**Cenpl, Centromere protein L in Mus musculus**

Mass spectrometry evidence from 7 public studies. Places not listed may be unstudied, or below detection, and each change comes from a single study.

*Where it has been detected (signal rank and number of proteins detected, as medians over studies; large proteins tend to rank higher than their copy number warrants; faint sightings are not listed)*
blood myeloid cells; no. 3800 of 6000 (1 study)
MIN6 cells; no. 4900 of 8300 (1 study)
spinal cord macrophages; no. 5700 of 8400 (1 study)

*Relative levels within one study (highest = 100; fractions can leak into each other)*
fractions of neural stem cells: nucleus 100

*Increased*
hypoxia vs normoxia, wild type [murine T cells]: 1.6-fold (n=4)

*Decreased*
activated vs naive [primary B cells from mouse lymph nodes]: quantified only in Naive (n=3)
LPS and IL-4 (24 h) vs naive [CD19+ B cells sorted from lymph nodes of adult C57BL/6 mice]: 3-fold (n=3)
48 h of epiblast-like cell induction vs untreated [mouse embryonic stem cells (E14TG2a) differentiated towards epiblast-like cells]: quantified only in 0 min (n=4)

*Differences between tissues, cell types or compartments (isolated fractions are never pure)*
nucleus vs whole cell input [mouse neural stem cells]: quantified only in nucleus (n=4)
nucleus vs cytosol [mouse neural stem cells]: quantified only in nucleus (n=4)